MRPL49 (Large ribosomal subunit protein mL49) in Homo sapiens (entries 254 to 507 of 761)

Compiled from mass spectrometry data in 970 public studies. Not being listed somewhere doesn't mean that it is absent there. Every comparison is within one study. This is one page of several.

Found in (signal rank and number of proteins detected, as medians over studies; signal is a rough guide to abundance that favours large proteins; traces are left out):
* iPSC-derived midbrain dopaminergic neurons  #2500 of 6800 (2 studies, 1700 to 3200)
* HMEC-1 cells  #1700 of 3300 (1 study)
* HepaRG cells  #1500 of 2400 (1 study)
* iPSC-derived podocytes  #1700 of 3400 (1 study)
* DKFZ-BT40 cells  #2300 of 5600 (1 study)
* BT-474 cells  #2300 of 5800 (4 studies, 1800 to 3100)
* SaOS-2 cells  #2500 of 7000 (1 study)
* 451Lu cells  #1900 of 4000 (1 study)
* MDA-MB-415 cells  #1900 of 4000 (1 study)
* tumor pericytes  #2300 of 5600 (1 study)
* BEAS-2B cells  #2200 of 5200 (2 studies, 1600 to 2800)
* colorectal tumor  #2200 of 5100 (4 studies, 2000 to 3700)
* Merkel cell carcinoma xenograft tumor (Homo sapiens with Mus musculus)  #3100 of 11000 (1 study)
* WM239A cells  #2600 of 7200 (1 study)
* skeletal muscle myotubes  #1800 of 3400 (2 studies, 1600 to 1900)
* ML-2 cells  #2300 of 5800 (1 study)
* Jurkat cells  #2400 of 6500 (12 studies, middle half 2200 to 3100)
* KMS-34 cells  #2100 of 4700 (1 study)
* lymphoblastoid cells  #1800 of 3600 (2 studies, 1300 to 2400)
* OMM2.5 cells  #1800 of 3400 (1 study)
* CaOV3 cells  #2200 of 5000 (1 study)
* ME-1 cells  #2300 of 5800 (1 study)
* iPSC-derived neurons  #2500 of 6800 (4 studies, 2000 to 4700)
* Huh-7 Lunet cells  #1600 of 2700 (1 study)
* soleus muscle  #2300 of 5800 (1 study)
* HBEC3-KT cells  #2100 of 4600 (1 study)
* H4 neuroglioma cells  #1800 of 3500 (1 study)
* intrahepatic cholangiocarcinoma cell lines  #1600 of 2700 (1 study)
* Patu-T cells  #1600 of 2800 (1 study)
* A549 cells (Homo sapiens with Influenza B virus)  #2300 of 5300 (1 study)
* skin organoid epidermis  #2600 of 7100 (1 study)
* UMRC-2 cells  #1500 of 2400 (1 study)
* MelJuSo cells  #2200 of 5000 (2 studies, 2000 to 2400)
* H1688 cells  #1400 of 2200 (1 study)
* intestinal organoid monolayers (Homo sapiens with microbial community)  #2500 of 6300 (1 study)
* left ventricle  #2200 of 5000 (5 studies, 1600 to 2700)
* stratum corneum  #1900 of 3500 (1 study)
* SeAx cells  #1900 of 3500 (1 study)
* iPS cells  #2100 of 4300 (3 studies, 1800 to 2900)
* CD4+ CAR-T cells  #2200 of 5100 (1 study)
* cancer cell lines  #2600 of 6900 (2 studies, 1700 to 3500)
* iPSC-derived cardiomyocyte differentiation culture  #2100 of 4400 (1 study)
* NB4 cells  #2200 of 4900 (2 studies, 2200 to 2300)
* T2 cells  #2200 of 4700 (1 study)
* diffuse intrinsic pontine glioma cells  #1800 of 3300 (1 study)
* intracellular in epithelial cells (Pseudomonas aeruginosa with Homo sapiens)  #2100 of 4200 (1 study)
* PL-21 cells  #2400 of 5700 (1 study)
* Ewing sarcoma xenograft tumors (Homo sapiens with Mus musculus)  #2400 of 5600 (1 study)
* neuroblastoma cells  #2000 of 3800 (1 study)
* endothelial colony forming cells  #2900 of 8300 (1 study)
* alveolar type 2 epithelial cells  #1600 of 2600 (1 study)
* hTERT RPE-1 cells  #2800 of 7800 (2 studies)
* BT-20 cells  #2500 of 6000 (2 studies, 1900 to 3100)
* SUM159PT cells  #2400 of 5600 (4 studies, 2200 to 2600)
* Ramos cells  #2200 of 4500 (5 studies, 1200 to 2700)
* SNU-C5 cells (Homo sapiens with Escherichia coli)  #3100 of 9100 (1 study)
* SU-DIPGXIII cells  #1600 of 2600 (1 study)
* fibroblasts  #2700 of 6800 (5 studies, 1200 to 3600)
* iPSC-derived myoblasts  #2400 of 5700 (1 study)
* right atrium  #2300 of 5200 (2 studies, 2100 to 2600)
* C1R cells  #1500 of 2200 (1 study)
* KGN cells  #2100 of 4100 (3 studies, 2000 to 2400)
* A549 cells (Homo sapiens with Severe acute respiratory syndrome coronavirus 2)  #2200 of 4500 (3 studies, 1900 to 2400)
* OE19 cells  #1900 of 3200 (1 study)
* HaCaT cells  #2100 of 3900 (7 studies, 740 to 2900)
* cardiac microtissue  #1900 of 3300 (1 study)
* chronic lymphocytic leukemia cells  #2100 of 4000 (2 studies, 1600 to 2600)
* prostate cancer organoids  #2800 of 7100 (1 study)
* PEO1 cells  #2600 of 6300 (1 study)
* podocytes  #1600 of 2400 (1 study)
* prefrontal cortex  #3000 of 8500 (1 study)
* Huh7 cells (Homo sapiens with Severe acute respiratory syndrome coronavirus 2)  #2500 of 5900 (2 studies, 2100 to 3000)
* HEL92.1.7 cells  #2500 of 5800 (1 study)
* A431/CCKBR cells  #2000 of 3500 (1 study)
* esophagus  #2200 of 4600 (2 studies, 1800 to 2700)
* left atrium  #2400 of 5300 (1 study)
* A549-ACE2 cells  #2500 of 5700 (3 studies, 1900 to 2900)
* Panc 10.05 cells  #2400 of 5500 (1 study)
* MEG-01 cells  #2800 of 7300 (2 studies, 2300 to 3400)
* T-ALL cells  #2900 of 7500 (1 study)
* HFF-1 cells (Homo sapiens with Human betaherpesvirus 5)  #2400 of 5100 (1 study)
* peripheral blood leukemia cells  #2500 of 5600 (3 studies, 2000 to 2600)
* MDA-MB-231 cells  #2300 of 5000 (26 studies, middle half 1800 to 2600)
* peripheral blood AML blasts  #2500 of 5500 (1 study)
* MOLT-4 cells  #2500 of 5600 (2 studies, 1900 to 3100)
* endothelial cells  #2200 of 4300 (1 study)
* SNU-C5 cells  #3000 of 8000 (1 study)
* MKN45 cells  #1600 of 2400 (1 study)
* THP-1 cells (Homo sapiens with Semliki Forest virus)  #2300 of 4900 (1 study)
* hESC-derived organoids  #2800 of 7200 (1 study)
* Expi293F cells  #2000 of 3400 (1 study)
* myotubes  #2000 of 3700 (2 studies, 1100 to 3000)
* primary hepatocytes  #2500 of 5400 (2 studies, 2400 to 2600)
* granulosa cells  #2000 of 3400 (1 study)
* kidney tubulointerstitium  #2800 of 6800 (1 study)
* MM6 cells  #2600 of 5900 (1 study)
* bronchial epithelial cells  #2300 of 4600 (2 studies, 1300 to 3300)
* SKM-1 cells  #2600 of 6000 (1 study)
* mammary xenograft tumor (Homo sapiens with Mus musculus)  #3100 of 8100 (1 study)
* OCI-AML2 cells  #2500 of 5200 (2 studies, 1800 to 3200)
* 293T cells  #2500 of 5400 (2 studies, 2000 to 3000)
* iPSC-derived microglia  #2800 of 6700 (2 studies, 1900 to 3700)
* liver sinusoidal endothelial cells  #2800 of 6800 (1 study)
* PNT1A cells  #2500 of 5300 (1 study)
* internal thoracic artery endothelial cells  #1900 of 3000 (1 study)
* umbilical vein endothelial cells  #2600 of 5900 (3 studies, 2400 to 2700)
* AGS cells  #2500 of 5300 (3 studies, 1700 to 2600)
* CHLA-266 cells  #1800 of 2700 (1 study)
* THP-1 cells  #2500 of 5500 (12 studies, middle half 2200 to 2900)
* right atrial appendage  #2200 of 3900 (1 study)
* colon mucosa  #2300 of 4600 (2 studies, 1900 to 2800)
* KM12L4a cells  #2600 of 5600 (1 study)
* iPSC-derived neuronal cells  #3000 of 7600 (1 study)
* dental pulp stem cells  #2300 of 4400 (1 study)
* MD55A3 cells  #3000 of 7700 (1 study)
* kidney organoids  #2100 of 3800 (2 studies, 1600 to 2700)
* Hs 578T cells  #2600 of 5600 (2 studies, 1600 to 3600)
* small airway  #1800 of 2600 (1 study)
* LPS141 cells  #2800 of 6600 (1 study)
* thyroid gland  #2200 of 4100 (2 studies)
* kidney  #1900 of 3000 (5 studies, 1100 to 2300)
* PL45 cells  #1700 of 2500 (1 study)
* induced neurons  #2900 of 7000 (4 studies, 1800 to 4000)
* T cells  #2100 of 3700 (3 studies, 1600 to 2700)
* choroid plexus organoids  #2800 of 6300 (1 study)
* Huh7 xenograft tumor (Homo sapiens with Mus musculus)  #2300 of 4400 (1 study)
* pancreatic duct-like organoids  #2500 of 5200 (2 studies, 2400 to 2600)
* GSC456 glioblastoma stem cells  #2900 of 7000 (1 study)
* monocyte-derived macrophages  #2700 of 5800 (3 studies, 2200 to 3700)
* brain microvascular endothelial cells  #2400 of 4900 (5 studies, 1500 to 3000)
* Hs 766T cells  #1800 of 2700 (1 study)
* HFFF2 cells (Homo sapiens with Human betaherpesvirus 5)  #2900 of 6800 (1 study)
* adrenal gland  #2800 of 6300 (3 studies, 2200 to 2900)
* bladder cancer cell lines  #2400 of 4900 (1 study)
* kidney endothelial cells  #3200 of 8500 (1 study)
* OCI-AML3 cells  #2300 of 4300 (3 studies, 1600 to 2900)
* OKF6/TERT1 cells  #2300 of 4100 (1 study)
* BT40 cells  #2400 of 4600 (1 study)
* keratinocytes  #2300 of 4300 (3 studies, 1700 to 2700)
* DKFZ-BT66 cells  #2700 of 5700 (1 study)
* U251 cells  #2600 of 5400 (3 studies, 1500 to 2600)
* A549-ACE2 cells (Homo sapiens with Severe acute respiratory syndrome coronavirus 2)  #2700 of 5700 (3 studies, 2000 to 3000)
* germinal vesicle oocytes  #2700 of 6000 (1 study)
* H1944 cells  #1800 of 2700 (1 study)
* brown adipocytes  #2000 of 3100 (1 study)
* THP-1 cells (Homo sapiens with Mycobacterium marinum)  #2000 of 3100 (1 study)
* HAP1 cells  #3000 of 7100 (8 studies, middle half 2100 to 3900)
* OCI-AML5 cells  #2700 of 5900 (1 study)
* osteoblasts  #3000 of 7100 (1 study)
* BT-549 cells  #3000 of 7000 (3 studies, 2500 to 3300)
* CD4+CCR6+ T cells  #2500 of 5000 (1 study)
* skin fibroblasts  #2400 of 4500 (5 studies, 1800 to 3000)
* dermal lymphatic endothelial cells  #2400 of 4600 (1 study)
* olfactory neuroepithelial cells  #1900 of 2900 (1 study)
* RC-K8 cells  #3200 of 7800 (1 study)
* patient-derived glioblastoma cells  #2300 of 4100 (1 study)
* DU145 cells  #2800 of 6200 (2 studies, 2600 to 3100)
* induced regulatory T cells  #2100 of 3500 (1 study)
* fibroblasts (Homo sapiens with human cytomegalovirus)  #2900 of 6600 (1 study)
* intestinal epithelial cell monolayers  #2700 of 5500 (1 study)
* 293T cells (Homo sapiens with Severe acute respiratory syndrome coronavirus 2)  #3200 of 7600 (1 study)
* LM3 cells  #2600 of 5300 (1 study)
* N/TERT keratinocytes  #2500 of 4700 (1 study)
* HaCaT cells (Homo sapiens with Human alphaherpesvirus 1)  #2800 of 5800 (1 study)
* ileum  #2200 of 3500 (1 study)
* pericytes  #2900 of 6500 (1 study)
* MDA-MB-468 cells  #2700 of 5600 (5 studies, 2200 to 3500)
* mature monocyte-derived dendritic cells (Homo sapiens with human herpesvirus 2)  #2300 of 3800 (1 study)
* C3A cells  #2100 of 3400 (1 study)
* cholangiocytes  #3200 of 7500 (1 study)
* skeletal muscle  #2100 of 3200 (3 studies, 1500 to 2100)
* Mono-Mac-6 cells  #2800 of 6000 (1 study)
* kidney tubular epithelial cells  #3500 of 9200 (1 study)
* RCC4 cells  #2900 of 6300 (1 study)
* mature monocyte-derived dendritic cells (Homo sapiens with human herpesvirus 1)  #2300 of 3800 (1 study)
* mature monocyte-derived dendritic cells  #2300 of 3800 (1 study)
* Caco-2 cells  #2900 of 6000 (4 studies, 1600 to 3600)
* WaGa cells (Homo sapiens with Merkel cell polyomavirus)  #2400 of 4200 (1 study)
* SK-OV-3 cells  #2400 of 4400 (4 studies, 1600 to 2700)
* lung endothelial cells  #3400 of 8500 (1 study)
* LX-2 cells  #3200 of 7300 (2 studies, 3100 to 3300)
* aortic endothelial cells  #2900 of 6100 (2 studies, 2400 to 3400)
* cervical squamous cell carcinoma cells  #2900 of 6300 (1 study)
* A549-ACE2 cells (Homo sapiens with Severe acute respiratory syndrome-related coronavirus)  #2800 of 5700 (1 study)
* CD34+ bone marrow cells  #2400 of 4100 (1 study)
* monocyte-derived mature dendritic cells  #2300 of 3900 (1 study)
* AC16 cells  #3000 of 6500 (2 studies, 2400 to 3600)
* OE33 cells  #2700 of 5500 (1 study)
* mesangial cells  #3100 of 6800 (1 study)
* liver  #2600 of 5000 (12 studies, middle half 2300 to 3000)
* adipocytes  #2300 of 3700 (2 studies, 2000 to 2500)
* KARPAS-45 cells  #2200 of 3400 (1 study)
* CD8+ CAR-T cells  #3000 of 6400 (1 study)
* SUP-T1 cells  #2100 of 3100 (1 study)
* NALM-6 cells  #3400 of 8100 (1 study)
* UT-7 cells  #2900 of 5900 (1 study)
* cardiac endothelial cells  #3500 of 8400 (1 study)
* pluripotent stem cells  #2800 of 5600 (1 study)
* MDA-MB-231-LM2 cells  #2800 of 5600 (1 study)
* astrocytes  #2600 of 4800 (2 studies, 1600 to 3700)
* lymphoma cell lines  #3600 of 9100 (1 study)
* monocyte-derived mature dendritic cells (Homo sapiens with Human alphaherpesvirus 1)  #2400 of 3900 (1 study)
* hepatocyte spheroids  #2200 of 3400 (2 studies, 2000 to 2500)
* HFFF2 cells  #3100 of 6700 (1 study)
* DLD-1 cells  #2800 of 5600 (6 studies, 2200 to 4000)
* peripheral blood leukocytes  #2400 of 4100 (1 study)
* luminal progenitor cells  #2900 of 5800 (1 study)
* iPSC-derived neural cells  #3500 of 8300 (1 study)
* liver endothelial cells  #3500 of 8400 (1 study)
* urothelial cells  #3300 of 7500 (1 study)
* cerebral organoids  #3100 of 6500 (6 studies, 2100 to 5200)
* COR-L24 cells  #3500 of 8500 (1 study)
* neural stem cells  #3500 of 8400 (2 studies, 3300 to 3700)
* monocyte-derived mature dendritic cells (Homo sapiens with Human alphaherpesvirus 2)  #2400 of 3900 (1 study)
* urothelial cells (Homo sapiens with BK polyomavirus)  #3300 of 7500 (1 study)
* LS1034 cells  #3400 of 7900 (1 study)
* brain endothelial cells  #3500 of 8500 (1 study)
* PeTa cells  #2300 of 3700 (1 study)
* U937 cells  #2800 of 5400 (6 studies, 1500 to 3000)
* trophoblast stem cells  #2500 of 4400 (1 study)
* lung  #3300 of 7300 (4 studies, 2900 to 5900)
* Huh7 cells (Homo sapiens with SARS coronavirus)  #3100 of 6500 (1 study)
* renal proximal tubular epithelial cells  #3400 of 7500 (1 study)
* U1 cells (Homo sapiens with Human immunodeficiency virus 1)  #3100 of 6400 (1 study)
* renal proximal tubular epithelial cells (Homo sapiens with BK polyomavirus)  #3400 of 7500 (1 study)
* HPAF-II cells  #2700 of 4900 (1 study)
* LGG275 astrocytoma cells  #2800 of 5300 (1 study)
* embryoid bodies  #3300 of 7200 (1 study)
* memory T cells  #2900 of 5500 (1 study)
* KM12C cells  #3200 of 6800 (1 study)
* fibroblasts (Homo sapiens with Human betaherpesvirus 5)  #3300 of 6900 (1 study)
* kidney cortex  #3100 of 6200 (1 study)
* synovial membrane  #3300 of 7000 (1 study)
* BJ-5ta cells  #3200 of 6400 (1 study)
* blood outgrowth endothelial cells  #3700 of 8300 (1 study)
* hepatic stellate cells  #3200 of 6400 (1 study)
* high-grade glioma  #2700 of 4600 (1 study)
* honeycomb cyst airway  #2400 of 3500 (1 study)
* Capan-2 cells  #2800 of 4900 (1 study)
* fibroblasts (Homo sapiens with Murine respirovirus)  #3400 of 7300 (1 study)
* iPSC-derived astrocytes  #3300 of 6800 (3 studies, 1300 to 3900)
* MOLT-16 cells  #2300 of 3400 (1 study)
* CCRF-CEM cells  #2400 of 3600 (1 study)
* foreskin fibroblasts  #2900 of 5100 (2 studies, 1800 to 4000)
* trophectoderm-like cells  #3800 of 8600 (1 study)
* MEL202 R625G-DEG cells  #3600 of 7900 (1 study)
* HFFF-TERT fibroblasts (Homo sapiens with human cytomegalovirus)  #3100 of 5800 (1 study)
* pancreas  #3200 of 6300 (2 studies, 2900 to 3600)
* monocytes  #2500 of 3900 (1 study)
* macrophages  #2500 of 3900 (1 study)
* HFFF-TERT fibroblasts (Homo sapiens with Vaccinia virus)  #3400 of 6900 (2 studies, 2000 to 4800)
* HFFF-TERT fibroblasts (Homo sapiens with Human betaherpesvirus 5)  #3400 of 7000 (2 studies, 1800 to 5000)
* ARPE-19 cells  #3700 of 8300 (1 study)
* 1BR3-hTERT cells  #3500 of 7400 (1 study)